Proteins co-purifying with Halo-tagged SAP25 L149A/L150A from human HEK293T cells

SAP25 joins the Sin3 corepressor complex, which carries the histone deacetylases HDAC1 and HDAC2. A Halo-tagged SAP25 carrying alanine substitutions at leucines 149 and 150 was transiently expressed in 293T cells and captured from whole-cell lysates, and bound proteins were identified by mass spectrometry. Pull-downs of the Halo tag alone are the reference.

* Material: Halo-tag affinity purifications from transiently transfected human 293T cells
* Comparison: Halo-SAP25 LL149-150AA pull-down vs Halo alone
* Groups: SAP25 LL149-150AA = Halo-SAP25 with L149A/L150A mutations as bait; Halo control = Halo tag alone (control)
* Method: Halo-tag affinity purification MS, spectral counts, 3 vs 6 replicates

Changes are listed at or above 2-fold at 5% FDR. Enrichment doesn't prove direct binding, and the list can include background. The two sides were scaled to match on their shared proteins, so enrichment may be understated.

Of 2215 proteins compared, 42 were enriched.

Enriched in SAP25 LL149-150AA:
* PYCR2 [Q96C36]: 180×, 3/3 agree
* DNAJA2 [O60884]: 55×, 3/3 agree
* SKP1 [P63208]: 54×, 3/3 agree
* TUBA1C [Q9BQE3]: 36×, 3/3 agree
* LONP1 [P36776]: 35×, 3/3 agree
* CAD [P27708]: 33×, 3/3 agree
* ATAD3A [Q9NVI7]: 18×, 3/3 agree
* WDR6 [Q9NNW5]: 18×, 3/3 agree

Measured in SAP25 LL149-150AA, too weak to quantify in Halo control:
* SSBP1 [Q04837]: 3/3 replicates
* ubiquitin carboxyl-terminal hydrolase 11 (NP_001358001.1): 3/3 replicates
* PYCR1 [P32322]: 3/3 replicates
* TIMM13 [Q9Y5L4]: 3/3 replicates
* GRN [P28799]: 3/3 replicates
* FBXO3 [Q9UK99]: 3/3 replicates
* OGT [O15294]: 3/3 replicates
* POMGNT2 [Q8NAT1]: 3/3 replicates
* POLDIP2 [Q9Y2S7]: 3/3 replicates
* PFDN5 [Q99471]: 3/3 replicates
* CNOT1 [A5YKK6]: 3/3 replicates
* ATAD3B [Q5T9A4]: 3/3 replicates
* DNAJA3 [Q96EY1]: 3/3 replicates
* VBP1 [P61758]: 3/3 replicates
* TCAF1 [Q9Y4C2]: 3/3 replicates
* RPL38 [P63173]: 3/3 replicates
* AIP [O00170]: 3/3 replicates
* SLC25A10 [Q9UBX3]: 3/3 replicates
* ACOT8 [O14734]: 3/3 replicates
* UGGT1 [Q9NYU2]: 3/3 replicates
* SEC16A [O15027]: 3/3 replicates
* TRIP6 [Q15654]: 3/3 replicates
* GCDH [Q92947]: 3/3 replicates
* PFDN2 [Q9UHV9]: 3/3 replicates
* TTC28 [Q96AY4]: 3/3 replicates
* AJUBA [Q96IF1]: 3/3 replicates
* MAGED1 [Q9Y5V3]: 3/3 replicates
* EDEM3 [Q9BZQ6]: 3/3 replicates
* SPTLC1 [O15269]: 3/3 replicates
* MDN1 [Q9NU22]: 3/3 replicates
* TRAPPC9 [Q96Q05]: 3/3 replicates
* TECR [Q9NZ01]: 3/3 replicates
* TMEM33 [P57088]: 3/3 replicates
* SAP25 [Q8TEE9]: 3/3 replicates

The enriched proteins include chaperones such as DNAJA2, the SCF subunits SKP1 and FBXO3, mitochondrial proteins such as LONP1, ATAD3A and ATAD3B, and the O-GlcNAc transferase OGT.